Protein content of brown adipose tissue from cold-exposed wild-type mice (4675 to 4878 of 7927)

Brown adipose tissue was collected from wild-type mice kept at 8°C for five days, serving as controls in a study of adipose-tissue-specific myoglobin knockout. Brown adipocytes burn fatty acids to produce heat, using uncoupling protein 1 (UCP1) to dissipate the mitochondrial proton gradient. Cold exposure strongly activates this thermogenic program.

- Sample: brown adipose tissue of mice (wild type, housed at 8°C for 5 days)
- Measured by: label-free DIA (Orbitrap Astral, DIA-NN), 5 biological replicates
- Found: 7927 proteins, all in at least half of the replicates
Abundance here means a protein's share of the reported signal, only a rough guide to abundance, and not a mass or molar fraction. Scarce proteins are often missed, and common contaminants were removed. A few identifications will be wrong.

| rank | gene name | description | abundance (ppm) |
| --- | --- | --- | --- |
| 4675 | Rnf214 | RING finger protein 214 | 2.7 |
| 4676 | Pcid2 | PCI domain-containing protein 2 | 2.7 |
| 4677 | Chm | Rab proteins geranylgeranyltransferase component A 1 | 2.7 |
| 4678 | Tmem129 | E3 ubiquitin-protein ligase TM129 | 2.7 |
| 4679 | Cdc42bpa | Serine/threonine-protein kinase MRCK alpha | 2.7 |
| 4680 | Nr3c1 | Glucocorticoid receptor | 2.7 |
| 4681 | Grwd1 | Glutamate-rich WD repeat-containing protein 1 | 2.7 |
| 4682 | Vamp7 | Vesicle-associated membrane protein 7 | 2.7 |
| 4683 | Glyr1 | Cytokine-like nuclear factor N-PAC | 2.7 |
| 4684 | Wdr48 | WD repeat-containing protein 48 | 2.7 |
| 4685 | Paxip1 | PAX-interacting protein 1 | 2.7 |
| 4686 | Snapin | SNARE-associated protein Snapin | 2.7 |
| 4687 | Parn | Poly(A)-specific ribonuclease PARN | 2.7 |
| 4688 | Cpsf7 | Cleavage and polyadenylation specificity factor subunit 7 | 2.7 |
| 4689 | Chlsn | Cholesin | 2.6 |
| 4690 | Ddx50 | ATP-dependent RNA helicase DDX50 | 2.6 |
| 4691 | Dok2 | Docking protein 2 | 2.6 |
| 4692 | Srd5a3 | Polyprenal reductase | 2.6 |
| 4693 | Rad21 | Double-strand-break repair protein rad21 homolog | 2.6 |
| 4694 | Tspan14 | Tetraspanin-14 | 2.6 |
| 4695 | Secisbp2l | Selenocysteine insertion sequence-binding protein 2-like | 2.6 |
| 4696 | Myh1 | Myosin-1 | 2.6 |
| 4697 | Crbn | Protein cereblon | 2.6 |
| 4698 | Coq2 | 4-hydroxybenzoate polyprenyltransferase, mitochondrial | 2.6 |
| 4699 | Tmem192 | Transmembrane protein 192 | 2.6 |
| 4700 | Unc119 | Protein unc-119 homolog A | 2.6 |
| 4701 | Mtmr3 | Phosphatidylinositol-3,5-bisphosphate 3-phosphatase MTMR3 | 2.6 |
| 4702 | Bop1 | Ribosome biogenesis protein BOP1 | 2.6 |
| 4703 | Dock10 | Dedicator of cytokinesis protein 10 | 2.6 |
| 4704 | Nrp2 | Neuropilin-2 | 2.6 |
| 4705 | Ash2l | Set1/Ash2 histone methyltransferase complex subunit ASH2 | 2.6 |
| 4706 | Ggh | Gamma-glutamyl hydrolase | 2.6 |
| 4707 | Tmem131 | Transmembrane protein 131 | 2.6 |
| 4708 | Stambp | STAM-binding protein | 2.6 |
| 4709 | Pklr | Pyruvate kinase PKLR | 2.6 |
| 4710 | Sf3b5 | Splicing factor 3B subunit 5 | 2.6 |
| 4711 | Sil1 | Nucleotide exchange factor SIL1 | 2.6 |
| 4712 | Slc15a4 | Solute carrier family 15 member 4 | 2.6 |
| 4713 | Agfg2 | Arf-GAP domain and FG repeat-containing protein 2 | 2.6 |
| 4714 | Zwint | Outer kinetochore KNL1 complex subunit ZWINT | 2.6 |
| 4715 | Serac1 | Protein SERAC1 | 2.6 |
| 4716 | C2 | Complement C2 | 2.6 |
| 4717 | Bud13 | BUD13 homolog | 2.6 |
| 4718 | Sorcs2 | VPS10 domain-containing receptor SorCS2 | 2.6 |
| 4719 | Hemk1 | MTRF1L release factor glutamine methyltransferase | 2.6 |
| 4720 | Pde8a | High affinity cAMP-specific and IBMX-insensitive 3',5'-cyclic phosphodiesterase 8A | 2.6 |
| 4721 | Ppp1r13l | RelA-associated inhibitor | 2.6 |
| 4722 | Nr2c2 | Nuclear receptor subfamily 2 group C member 2 | 2.6 |
| 4723 | Vps8 | Vacuolar protein sorting-associated protein 8 homolog | 2.6 |
| 4724 | Notch1 | Neurogenic locus notch homolog protein 1 | 2.6 |
| 4725 | Azi2 | 5-azacytidine-induced protein 2 | 2.6 |
| 4726 | F8a1 | 40-kDa huntingtin-associated protein | 2.6 |
| 4727 | Lmod1 | Leiomodin-1 | 2.6 |
| 4728 | Mtfmt | Methionyl-tRNA formyltransferase, mitochondrial | 2.6 |
| 4729 | Zyg11b | Protein zyg-11 homolog B | 2.6 |
| 4730 | Rai14 | Ankycorbin | 2.6 |
| 4731 | Zranb2 | Zinc finger Ran-binding domain-containing protein 2 | 2.6 |
| 4732 | Gna14 | Guanine nucleotide-binding protein subunit alpha-14 | 2.6 |
| 4733 | Yipf5 | Protein YIPF5 | 2.6 |
| 4734 | Ighv3-6 | Ig heavy chain V region 3-6 | 2.5 |
| 4735 | Exosc3 | Exosome complex component RRP40 | 2.5 |
| 4736 | Bcar1 | Breast cancer anti-estrogen resistance protein 1 | 2.5 |
| 4737 | Gfpt2 | Glutamine--fructose-6-phosphate aminotransferase [isomerizing] 2 | 2.5 |
| 4738 | Uox | Uricase | 2.5 |
| 4739 | Exosc6 | Exosome complex component MTR3 | 2.5 |
| 4740 | Micu2 | Calcium uptake protein 2, mitochondrial | 2.5 |
| 4741 | Abr | Active breakpoint cluster region-related protein | 2.5 |
| 4742 | Crebbp | Histone lysine acetyltransferase CREBBP | 2.5 |
| 4743 | Ecd | Protein ecdysoneless homolog | 2.5 |
| 4744 | Tgfbrap1 | Transforming growth factor-beta receptor-associated protein 1 | 2.5 |
| 4745 | C2cd5 | C2 domain-containing protein 5 | 2.5 |
| 4746 | Dhrs13 | Dehydrogenase/reductase SDR family member 13 | 2.5 |
| 4747 | Tvp23b | Golgi apparatus membrane protein TVP23 homolog B | 2.5 |
| 4748 | Ubr1 | E3 ubiquitin-protein ligase UBR1 | 2.5 |
| 4749 | Pdgfrb | Platelet-derived growth factor receptor beta | 2.5 |
| 4750 | Slc66a3 | Solute carrier family 66 member 3 | 2.5 |
| 4751 | Habp2 | Factor VII-activating protease | 2.5 |
| 4752 | Synpo | Synaptopodin | 2.5 |
| 4753 | Arl5a | ADP-ribosylation factor-like protein 5A | 2.5 |
| 4754 | Ubap1 | Ubiquitin-associated protein 1 | 2.5 |
| 4755 | Slc31a1 | High affinity copper uptake protein 1 | 2.5 |
| 4756 | Txndc9 | Thioredoxin domain-containing protein 9 | 2.5 |
| 4757 | Ift140 | Intraflagellar transport protein 140 homolog | 2.5 |
| 4758 | Cln8 | Protein CLN8 | 2.5 |
| 4759 | Sash1 | SAM and SH3 domain-containing protein 1 | 2.5 |
| 4760 | Bcat1 | Branched-chain-amino-acid aminotransferase, cytosolic | 2.5 |
| 4761 | Eny2 | Transcription and mRNA export factor ENY2 | 2.5 |
| 4762 | Abca6 | ATP-binding cassette sub-family A member 6 | 2.5 |
| 4763 | Igfbp3 | Insulin-like growth factor-binding protein 3 | 2.5 |
| 4764 | Rnf123 | E3 ubiquitin-protein ligase RNF123 | 2.5 |
| 4765 | Ighv1-61 | Ig heavy chain V region 3 | 2.5 |
| 4766 | Abhd17b | Alpha/beta hydrolase domain-containing protein 17B | 2.5 |
| 4767 | Zbtb20 | Zinc finger and BTB domain-containing protein 20 | 2.5 |
| 4768 | Znf622 | Cytoplasmic 60S subunit biogenesis factor ZNF622 | 2.5 |
| 4769 | Flcn | Folliculin | 2.5 |
| 4770 | Tpd52 | Tumor protein D52 | 2.5 |
| 4771 | Tcf25 | Ribosome quality control complex subunit TCF25 | 2.5 |
| 4772 | Otud7b | OTU domain-containing protein 7B | 2.5 |
| 4773 | Pds5a | Sister chromatid cohesion protein PDS5 homolog A | 2.4 |
| 4774 | Clptm1l | Lipid scramblase CLPTM1L | 2.4 |
| 4775 | Carmil1 | F-actin-uncapping protein LRRC16A | 2.4 |
| 4776 | Wdr6 | tRNA (34-2'-O)-methyltransferase regulator WDR6 | 2.4 |
| 4777 | Ik | Protein Red | 2.4 |
| 4778 | Wdr91 | WD repeat-containing protein 91 | 2.4 |
| 4779 | Vma22 | Vacuolar ATPase assembly protein VMA22 | 2.4 |
| 4780 | Tgfbr3 | Transforming growth factor beta receptor type 3 | 2.4 |
| 4781 | Slc2a1 | Solute carrier family 2, facilitated glucose transporter member 1 | 2.4 |
| 4782 | Vamp5 | Vesicle-associated membrane protein 5 | 2.4 |
| 4783 | Nsun4 | 5-cytosine rRNA methyltransferase NSUN4 | 2.4 |
| 4784 | Gabpa | GA-binding protein alpha chain | 2.4 |
| 4785 | Radil | Ras-associating and dilute domain-containing protein | 2.4 |
| 4786 | Tmem175 | Endosomal/lysosomal proton channel TMEM175 | 2.4 |
| 4787 | Slc7a8 | Large neutral amino acids transporter small subunit 2 | 2.4 |
| 4788 | Rhag | Ammonium transporter Rh type A | 2.4 |
| 4789 | Nt5dc1 | 5'-nucleotidase domain-containing protein 1 | 2.4 |
| 4790 | Crtc3 | CREB-regulated transcription coactivator 3 | 2.4 |
| 4791 | Pdss2 | All trans-polyprenyl-diphosphate synthase PDSS2 | 2.4 |
| 4792 | Carnmt1 | Carnosine N-methyltransferase | 2.4 |
| 4793 | Them6 | Protein THEM6 | 2.4 |
| 4794 | Ap4m1 | AP-4 complex subunit mu-1 | 2.4 |
| 4795 | Epm2aip1 | EPM2A-interacting protein 1 | 2.4 |
| 4796 | Clcc1 | Chloride channel CLIC-like protein 1 | 2.4 |
| 4797 | Sft2d2 | Vesicle transport protein SFT2B | 2.4 |
| 4798 | Rab5if | GEL complex subunit OPTI | 2.4 |
| 4799 | Npc1 | NPC intracellular cholesterol transporter 1 | 2.4 |
| 4800 | Tp53bp2 | Apoptosis-stimulating of p53 protein 2 | 2.4 |
| 4801 | Hdac10 | Polyamine deacetylase HDAC10 | 2.4 |
| 4802 | Neo1 | Neogenin | 2.4 |
| 4803 | Rab31 | Ras-related protein Rab-31 | 2.4 |
| 4804 | Rufy3 | Protein RUFY3 | 2.4 |
| 4805 | Cux1 | Homeobox protein cut-like 1 | 2.4 |
| 4806 | Pus10 | tRNA pseudouridine synthase Pus10 | 2.4 |
| 4807 | Llgl1 | Lethal(2) giant larvae protein homolog 1 | 2.4 |
| 4808 | Wdr41 | WD repeat-containing protein 41 | 2.4 |
| 4809 | Dnajc1 | DnaJ homolog subfamily C member 1 | 2.4 |
| 4810 | Smtn | Smoothelin | 2.4 |
| 4811 | Sh3bp5l | SH3 domain-binding protein 5-like | 2.4 |
| 4812 | Fcn1 | Ficolin-1 | 2.4 |
| 4813 | Tpst1 | Protein-tyrosine sulfotransferase 1 | 2.4 |
| 4814 | Bfar | Bifunctional apoptosis regulator | 2.4 |
| 4815 | Rps6kb1 | Ribosomal protein S6 kinase beta-1 | 2.4 |
| 4816 | Vangl1 | Vang-like protein 1 | 2.4 |
| 4817 | Ppp1r37 | Protein phosphatase 1 regulatory subunit 37 | 2.4 |
| 4818 | Dtx3l | E3 ubiquitin-protein ligase DTX3L | 2.3 |
| 4819 | Rcn2 | Reticulocalbin-2 | 2.3 |
| 4820 | Pex19 | Peroxisomal biogenesis factor 19 | 2.3 |
| 4821 | Hgd | Homogentisate 1,2-dioxygenase | 2.3 |
| 4822 | Srp9 | Signal recognition particle 9 kDa protein | 2.3 |
| 4823 | Irak4 | Interleukin-1 receptor-associated kinase 4 | 2.3 |
| 4824 | Rbm26 | RNA-binding protein 26 | 2.3 |
| 4825 | Smndc1 | Survival of motor neuron-related-splicing factor 30 | 2.3 |
| 4826 | Mlkl | Mixed lineage kinase domain-like protein | 2.3 |
| 4827 | Nkiras2 | NF-kappa-B inhibitor-interacting Ras-like protein 2 | 2.3 |
| 4828 | Ogfod2 | 2-oxoglutarate and iron-dependent oxygenase domain-containing protein 2 | 2.3 |
| 4829 | Tuba1a | Tubulin alpha-1A chain | 2.3 |
| 4830 | Snx15 | Sorting nexin-15 | 2.3 |
| 4831 | Dnajc10 | DnaJ homolog subfamily C member 10 | 2.3 |
| 4832 | Apbb1ip | Amyloid beta A4 precursor protein-binding family B member 1-interacting protein | 2.3 |
| 4833 | Pex2 | Peroxisome biogenesis factor 2 | 2.3 |
| 4834 | Smad5 | Mothers against decapentaplegic homolog 5 | 2.3 |
| 4835 | Pgghg | Protein-glucosylgalactosylhydroxylysine glucosidase | 2.3 |
| 4836 | Ankrd54 | Ankyrin repeat domain-containing protein 54 | 2.3 |
| 4837 | P10404 | MLV-related proviral Env polyprotein | 2.3 |
| 4838 | Lyz2 | Lysozyme C-2 | 2.3 |
| 4839 | Ddx41 | Probable ATP-dependent RNA helicase DDX41 | 2.3 |
| 4840 | Rnf170 | E3 ubiquitin-protein ligase RNF170 | 2.3 |
| 4841 | Ahctf1 | Protein ELYS | 2.3 |
| 4842 | Gspt2 | Eukaryotic peptide chain release factor GTP-binding subunit ERF3B | 2.3 |
| 4843 | Dpp8 | Dipeptidyl peptidase 8 | 2.3 |
| 4844 | Slc25a34 | Solute carrier family 25 member 34 | 2.3 |
| 4845 | Pros1 | Vitamin K-dependent protein S | 2.3 |
| 4846 | Rab6b | Ras-related protein Rab-6B | 2.3 |
| 4847 | Ncbp3 | Nuclear cap-binding protein subunit 3 | 2.3 |
| 4848 | Jchain | Immunoglobulin J chain | 2.3 |
| 4849 | Mpzl3 | Myelin protein zero-like protein 3 | 2.3 |
| 4850 | Dmxl2 | DmX-like protein 2 | 2.3 |
| 4851 | Tango2 | Transport and Golgi organization 2 homolog | 2.3 |
| 4852 | Gbp5 | Guanylate-binding protein 5 | 2.3 |
| 4853 | Fam120c | Constitutive coactivator of PPAR-gamma-like protein 2 | 2.3 |
| 4854 | Adi1 | Acireductone dioxygenase | 2.3 |
| 4855 | Robo4 | Roundabout homolog 4 | 2.3 |
| 4856 | Cdc42bpg | Serine/threonine-protein kinase MRCK gamma | 2.3 |
| 4857 | Rsl1d1 | Ribosomal L1 domain-containing protein 1 | 2.3 |
| 4858 | Enpp3 | Ectonucleotide pyrophosphatase/phosphodiesterase family member 3 | 2.3 |
| 4859 | Mcm6 | DNA replication licensing factor MCM6 | 2.3 |
| 4860 | Lyar | Cell growth-regulating nucleolar protein | 2.3 |
| 4861 | Pip5k1c | Phosphatidylinositol 4-phosphate 5-kinase type-1 gamma | 2.3 |
| 4862 | Ppp1r12b | Protein phosphatase 1 regulatory subunit 12B | 2.3 |
| 4863 | Ppp1r8 | Nuclear inhibitor of protein phosphatase 1 | 2.3 |
| 4864 | Mtmr10 | Myotubularin-related protein 10 | 2.3 |
| 4865 | Fibp | Acidic fibroblast growth factor intracellular-binding protein | 2.3 |
| 4866 | Ctse | Cathepsin E | 2.3 |
| 4867 | Hgfac | Hepatocyte growth factor activator serine protease | 2.3 |
| 4868 | Slc25a31 | ADP/ATP translocase 4 | 2.3 |
| 4869 | Ip6k1 | Inositol hexakisphosphate kinase 1 | 2.3 |
| 4870 | Asap2 | Arf-GAP with SH3 domain, ANK repeat and PH domain-containing protein 2 | 2.3 |
| 4871 | Pcmtd2 | Protein-L-isoaspartate O-methyltransferase domain-containing protein 2 | 2.2 |
| 4872 | Pirb | Paired immunoglobulin-like receptor B | 2.2 |
| 4873 | Gnl1 | Guanine nucleotide-binding protein-like 1 | 2.2 |
| 4874 | Commd10 | COMM domain-containing protein 10 | 2.2 |
| 4875 | Nelfcd | Negative elongation factor D | 2.2 |
| 4876 | Mgat2 | Alpha-1,6-mannosyl-glycoprotein 2-beta-N-acetylglucosaminyltransferase | 2.2 |
| 4877 | Alg14 | UDP-N-acetylglucosamine transferase subunit ALG14 | 2.2 |
| 4878 | Gtpbp10 | GTP-binding protein 10 | 2.2 |